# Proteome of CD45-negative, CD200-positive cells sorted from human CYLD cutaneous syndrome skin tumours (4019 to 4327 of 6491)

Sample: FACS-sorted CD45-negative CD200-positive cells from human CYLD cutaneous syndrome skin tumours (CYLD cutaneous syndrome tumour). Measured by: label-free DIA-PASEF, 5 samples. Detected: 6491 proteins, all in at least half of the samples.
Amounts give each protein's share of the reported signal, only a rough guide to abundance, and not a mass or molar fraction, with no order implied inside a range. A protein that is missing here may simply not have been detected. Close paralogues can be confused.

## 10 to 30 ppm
gene	protein
ABLIM1	Actin-binding LIM protein 1
ABR	Active breakpoint cluster region-related protein
ACBD6	Acyl-CoA-binding domain-containing protein 6
ACOX3	Peroxisomal acyl-coenzyme A oxidase 3
ADCK5	Uncharacterized aarF domain-containing protein kinase 5
ADD2	Beta-adducin
ADI1	Acireductone dioxygenase
AFDN	Afadin
AFG2B	ATPase family gene 2 protein homolog B
AGRN	Agrin
ALG14	UDP-N-acetylglucosamine transferase subunit ALG14
ALKBH4	Alpha-ketoglutarate-dependent dioxygenase alkB homolog 4
ANAPC5	Anaphase-promoting complex subunit 5
ANO6	Anoctamin-6
ANXA3	Annexin A3
APIP	Methylthioribulose-1-phosphate dehydratase
ARFGAP1	ADP-ribosylation factor GTPase-activating protein 1
ARG1	Arginase-1
ARHGAP12	Rho GTPase-activating protein 12
ARHGEF5	Rho guanine nucleotide exchange factor 5
ASCC2	Activating signal cointegrator 1 complex subunit 2
ASS1	Argininosuccinate synthase
ATN1	Atrophin-1
ATP9A	Probable phospholipid-transporting ATPase IIA
ATXN3	Ataxin-3
BBS2	BBSome complex member BBS2
BORCS5	BLOC-1-related complex subunit 5
BPNT2	Golgi-resident adenosine 3',5'-bisphosphate 3'-phosphatase
BTAF1	TATA-binding protein-associated factor 172
C17orf75	Protein Njmu-R1
C5orf24	UPF0461 protein C5orf24
CAPN6	Calpain-6
CBX6	Chromobox protein homolog 6
CC2D1A	Coiled-coil and C2 domain-containing protein 1A
CCDC9	Coiled-coil domain-containing protein 9
CDK7	Cyclin-dependent kinase 7
CDK8/CDK19	Cyclin-dependent kinase 8
CDV3	Protein CDV3 homolog
CHMP2B	Charged multivesicular body protein 2b
CHST14	Carbohydrate sulfotransferase 14
CLASP2	CLIP-associating protein 2
CLIP1	CAP-Gly domain-containing linker protein 1
CLIP2	CAP-Gly domain-containing linker protein 2
CLMN	Calmin
CLPTM1	Putative lipid scramblase CLPTM1
CLPTM1L	Lipid scramblase CLPTM1L
CMSS1	Protein CMSS1
CMTM6	CKLF-like MARVEL transmembrane domain-containing protein 6
CNOT9	CCR4-NOT transcription complex subunit 9
CNPY4	Protein canopy homolog 4
CNTROB	Centrobin
COG4	Conserved oligomeric Golgi complex subunit 4
COL6A2	Collagen alpha-2(VI) chain
COTL1	Coactosin-like protein
CRELD1	Protein disulfide isomerase CRELD1
CRTAC1	Cartilage acidic protein 1
CRYM	Ketimine reductase mu-crystallin
CSNK1E	Casein kinase I isoform epsilon
CUL4B	Cullin-4B
DAGLB	Diacylglycerol lipase-beta
DCUN1D1	DCN1-like protein 1
DCUN1D5	DCN1-like protein 5
DDHD2	Triacylglycerol hydrolase DDHD2
DDX10	Probable ATP-dependent RNA helicase DDX10
DENND10P1/DENND10	Putative DENN domain-containing protein 10 B
DNAAF10	Dynein axonemal assembly factor 10
DNAJB2	DnaJ homolog subfamily B member 2
DNM3	Dynamin-3
DNMT1	DNA (cytosine-5)-methyltransferase 1
DYNLL1	Dynein light chain 1, cytoplasmic
DYRK1A	Dual specificity tyrosine-phosphorylation-regulated kinase 1A
EGR1	Early growth response protein 1
EIF3J	Eukaryotic translation initiation factor 3 subunit J
EIF4G3	Eukaryotic translation initiation factor 4 gamma 3
ELAVL2	ELAV-like protein 2
ELOVL1	Very long chain fatty acid elongase 1
EMC3	ER membrane protein complex subunit 3
EPS8	Epidermal growth factor receptor kinase substrate 8
ERC1	ELKS/Rab6-interacting/CAST family member 1
EXOSC7	Exosome complex component RRP42
FAAH2	Fatty-acid amide hydrolase 2
FAM114A2	Protein FAM114A2
FAM8A1	Protein FAM8A1
FAM98A	Protein FAM98A
FBXL18	F-box/LRR-repeat protein 18
FBXO38	F-box only protein 38
FDX2	Ferredoxin-2, mitochondrial
FRYL	Protein furry homolog-like
GATD1	Glutamine amidotransferase-like class 1 domain-containing protein 1
GCC2	GRIP and coiled-coil domain-containing protein 2
GCFC2	Intron Large complex component GCFC2
GDAP2	Ganglioside-induced differentiation-associated protein 2
GET4	Golgi to ER traffic protein 4 homolog
GOLGA3	Golgin subfamily A member 3
GOPC	Golgi-associated PDZ and coiled-coil motif-containing protein
GOSR1	Golgi SNAP receptor complex member 1
GPX2	Glutathione peroxidase 2
GRAMD1A	Protein Aster-A
GTF2B	Transcription initiation factor IIB
HCCS	Holocytochrome c-type synthase
HEPACAM	Hepatic and glial cell adhesion molecule
HIKESHI	Protein Hikeshi
HMCES	Abasic site processing protein HMCES
HOOK3	Protein Hook homolog 3
HPX	Hemopexin
HS2ST1	Heparan sulfate 2-O-sulfotransferase 1
IDI1	Isopentenyl-diphosphate Delta-isomerase 1
IDUA	Alpha-L-iduronidase
IGF2R	Cation-independent mannose-6-phosphate receptor
IGHG2	Immunoglobulin heavy constant gamma 2
IKBIP	Inhibitor of nuclear factor kappa-B kinase-interacting protein
ISCA1	Iron-sulfur cluster assembly 1 homolog, mitochondrial
ITSN1	Intersectin-1
IVNS1ABP	Influenza virus NS1A-binding protein
JAM3	Junctional adhesion molecule C
KANSL3	KAT8 regulatory NSL complex subunit 3
KAT8	Histone acetyltransferase KAT8
KCTD15	BTB/POZ domain-containing protein KCTD15
KIAA1143	Uncharacterized protein KIAA1143
KIAA1191	Putative monooxygenase p33MONOX
KIF13A	Kinesin-like protein KIF13A
KLC2	Kinesin light chain 2
KLC4	Kinesin light chain 4
KLHL9/KLHL13	Kelch-like protein 9
KMT2A	Histone-lysine N-methyltransferase 2A
KMT2C	Histone-lysine N-methyltransferase 2C
KPLCE	Protein KPLCE
KPNA6	Importin subunit alpha-7
KRT75	Keratin, type II cytoskeletal 75
LARP4B	La-related protein 4B
LATS1	Serine/threonine-protein kinase LATS1
LGALS8	Galectin-8
LIPA	Lysosomal acid lipase/cholesteryl ester hydrolase
LIX1L	LIX1-like protein
LPCAT1	Lysophosphatidylcholine acyltransferase 1
LZTFL1	Leucine zipper transcription factor-like protein 1
MAD2L1	Mitotic spindle assembly checkpoint protein MAD2A
MAGED4	Melanoma-associated antigen D4
MAN2B2	Epididymis-specific alpha-mannosidase
MAN2C1	Alpha-mannosidase 2C1
MAP2K4	Dual specificity mitogen-activated protein kinase kinase 4
MAPK9	Mitogen-activated protein kinase 9
MAPRE3	Microtubule-associated protein RP/EB family member 3
MAVS	Mitochondrial antiviral-signaling protein
MBP	Myelin basic protein
MDM1	Nuclear protein MDM1
MED1	Mediator of RNA polymerase II transcription subunit 1
MED12	Mediator of RNA polymerase II transcription subunit 12
MED13L	Mediator of RNA polymerase II transcription subunit 13-like
METTL13	eEF1A lysine and N-terminal methyltransferase
METTL17	Ribosome assembly protein METTL17, mitochondrial
MFN1	Mitofusin-1
MGA	MAX gene-associated protein
MIEF1	Mitochondrial dynamics protein MIEF1
MMS19	MMS19 nucleotide excision repair protein homolog
MOCS3	Adenylyltransferase and sulfurtransferase MOCS3
MORC2	ATPase MORC2
MPHOSPH8	M-phase phosphoprotein 8
MPZ	Myelin protein P0
MTA3	Metastasis-associated protein MTA3
MTIF3	Translation initiation factor IF-3, mitochondrial
MTR	Methionine synthase
MYO5A	Unconventional myosin-Va
NAV2	Neuron navigator 2
NCKIPSD	NCK-interacting protein with SH3 domain
NDUFAF6	NADH dehydrogenase (ubiquinone) complex I, assembly factor 6
NGLY1	Peptide-N(4)-(N-acetyl-beta-glucosaminyl)asparagine amidase
NHERF1	Na(+)/H(+) exchange regulatory cofactor NHE-RF1
NHSL2	NHS-like protein 2
NHSL3	NHS-like protein 3
NIFK	MKI67 FHA domain-interacting nucleolar phosphoprotein
NOL4/NOL4L	Nucleolar protein 4
NOS1AP	Carboxyl-terminal PDZ ligand of neuronal nitric oxide synthase protein
NUDT16	U8 snoRNA-decapping enzyme
OTUD4	OTU domain-containing protein 4
PAAF1	Proteasomal ATPase-associated factor 1
PAK3/PAK1	Serine/threonine-protein kinase PAK 3
PCF11	Pre-mRNA cleavage complex 2 protein Pcf11
PEX1	Peroxisomal ATPase PEX1
PFDN1	Prefoldin subunit 1
PGM2L1	Glucose 1,6-bisphosphate synthase
PHC1	Polyhomeotic-like protein 1
PHF10	PHD finger protein 10
PHLDA3	Pleckstrin homology-like domain family A member 3
PIP4K2A	Phosphatidylinositol 5-phosphate 4-kinase type-2 alpha
PIP5K1A	Phosphatidylinositol 4-phosphate 5-kinase type-1 alpha
PLA2G15	Lysosomal phospholipase A and acyltransferase
PLCG1	1-phosphatidylinositol 4,5-bisphosphate phosphodiesterase gamma-1
PLCG2	1-phosphatidylinositol 4,5-bisphosphate phosphodiesterase gamma-2
PLEKHF2	Pleckstrin homology domain-containing family F member 2
PMS2	Mismatch repair endonuclease PMS2
POLR1E	DNA-directed RNA polymerase I subunit RPA49
POLR1G	DNA-directed RNA polymerase I subunit RPA34
POLR3D	DNA-directed RNA polymerase III subunit RPC4
POLR3F	DNA-directed RNA polymerase III subunit RPC6
PPAN	Suppressor of SWI4 1 homolog
PPP1R18	Phostensin
PPP4R1	Serine/threonine-protein phosphatase 4 regulatory subunit 1
PRKCD	Protein kinase C delta type
PRKD2	Serine/threonine-protein kinase D2
PRKD3	Serine/threonine-protein kinase D3
PRPF40B	Pre-mRNA-processing factor 40 homolog B
PRR12	Proline-rich protein 12
PRXL2B	Prostamide/prostaglandin F synthase
PTEN	Phosphatidylinositol 3,4,5-trisphosphate 3-phosphatase and dual-specificity protein phosphatase PTEN
PTPN6	Tyrosine-protein phosphatase non-receptor type 6
PTPRF	Receptor-type tyrosine-protein phosphatase F
PTPRS	Receptor-type tyrosine-protein phosphatase S
RAB43	Ras-related protein Rab-43
RABGGTB	Geranylgeranyl transferase type-2 subunit beta
RALGAPA1	Ral GTPase-activating protein subunit alpha-1
RALGAPB	Ral GTPase-activating protein subunit beta
RAP1GDS1	Rap1 GTPase-GDP dissociation stimulator 1
RAVER2	Ribonucleoprotein PTB-binding 2
REPS1	RalBP1-associated Eps domain-containing protein 1
RFX5	DNA-binding protein RFX5
RHOB	Rho-related GTP-binding protein RhoB
RNASET2	Ribonuclease T2
RNF170	E3 ubiquitin-protein ligase RNF170
RNF213	E3 ubiquitin-protein ligase RNF213
ROCK2	Rho-associated protein kinase 2
RPTOR	Regulatory-associated protein of mTOR
RRP7A	Ribosomal RNA-processing protein 7 homolog A
RTCA	RNA 3'-terminal phosphate cyclase
RUNX3	Runt-related transcription factor 3
SCCPDH	Saccharopine dehydrogenase-like oxidoreductase
SDF4	45 kDa calcium-binding protein
SEC24D	Protein transport protein Sec24D
SELENOO	Protein adenylyltransferase SelO, mitochondrial
SERPINB12	Serpin B12
SERPINB3	Serpin B3
SERPIND1	Heparin cofactor 2
SETDB1	Histone-lysine N-methyltransferase SETDB1
SFXN5	Sideroflexin-5
SH3BGRL2	SH3 domain-binding glutamic acid-rich-like protein 2
SHISA2	Protein shisa-2 homolog
SLAIN2	SLAIN motif-containing protein 2
SLC25A19	Mitochondrial thiamine pyrophosphate carrier
SLC66A2	Solute carrier family 66 member 2
SLC9A7	Sodium/hydrogen exchanger 7
SMPD1	Sphingomyelin phosphodiesterase
SNRNP27	U4/U6.U5 small nuclear ribonucleoprotein 27 kDa protein
SNRPC	U1 small nuclear ribonucleoprotein C
SNX17	Sorting nexin-17
SNX4	Sorting nexin-4
SPAST	Spastin
SPATS2L	SPATS2-like protein
SPTLC2	Serine palmitoyltransferase 2
SQSTM1	Sequestosome-1
SRPK1	SRSF protein kinase 1
SSBP2/SSBP3	Single-stranded DNA-binding protein 2
SSR2	Translocon-associated protein subunit beta
STK3	Serine/threonine-protein kinase 3
STK39	STE20/SPS1-related proline-alanine-rich protein kinase
STRN4	Striatin-4
STX16	Syntaxin-16
STX6	Syntaxin-6
STXBP2	Syntaxin-binding protein 2
STXBP4	Syntaxin-binding protein 4
SUGP1	SURP and G-patch domain-containing protein 1
SZT2	KICSTOR complex protein SZT2
TACC1	Transforming acidic coiled-coil-containing protein 1
TAF6	Transcription initiation factor TFIID subunit 6
TANGO2	Transport and Golgi organization protein 2 homolog
TAOK1	Serine/threonine-protein kinase TAO1
TASOR	Protein TASOR
TATDN3	Deoxyribonuclease TATDN3
TBL1X/TBL1XR1	F-box-like/WD repeat-containing protein TBL1X
TFB2M	Dimethyladenosine transferase 2, mitochondrial
THY1	Thy-1 membrane glycoprotein
TIGD2	Tigger transposable element-derived protein 2
TIMM22	Mitochondrial import inner membrane translocase subunit Tim22
TMBIM6	Bax inhibitor 1
TMED3	Transmembrane emp24 domain-containing protein 3
TMOD2	Tropomodulin-2
TRAPPC8	Trafficking protein particle complex subunit 8
TRAPPC9	Trafficking protein particle complex subunit 9
TRIM38	E3 ubiquitin-protein ligase TRIM38
TRMT11	tRNA (guanine(10)-N(2))-methyltransferase TRMT11
TRMT1L	tRNA (guanine(27)-N(2))-dimethyltransferase
TXNDC15	Thioredoxin domain-containing protein 15
UBAC1	Ubiquitin-associated domain-containing protein 1
UBE2R2	Ubiquitin-conjugating enzyme E2 R2
UBE4B	Ubiquitin conjugation factor E4 B
UBQLN4	Ubiquilin-4
UPF3B	Regulator of nonsense transcripts 3B
UQCC2	Ubiquinol-cytochrome c reductase complex assembly factor 2
USP30	Ubiquitin carboxyl-terminal hydrolase 30
USP40	Ubiquitin carboxyl-terminal hydrolase 40
UTP11	Probable U3 small nucleolar RNA-associated protein 11
VPS51	Vacuolar protein sorting-associated protein 51 homolog
VRK1	Serine/threonine-protein kinase VRK1
VWA5A	von Willebrand factor A domain-containing protein 5A
WAPL	Wings apart-like protein homolog
WASH6P	WAS protein family homolog 6
WDR24	GATOR2 complex protein WDR24
WDR26	WD repeat-containing protein 26
WIPI2	WD repeat domain phosphoinositide-interacting protein 2
WNK1	Serine/threonine-protein kinase WNK1
WRAP53	Telomerase Cajal body protein 1
YIPF6	Protein YIPF6
YOD1	Ubiquitin thioesterase OTU1
ZBTB4	Zinc finger and BTB domain-containing protein 4
ZC3H7A	Zinc finger CCCH domain-containing protein 7A
ZMAT2	Zinc finger matrin-type protein 2
ZMYM4	Zinc finger MYM-type protein 4
ZNF598	E3 ubiquitin-protein ligase ZNF598
ZNF618	Zinc finger protein 618
ZNF667	Zinc finger protein 667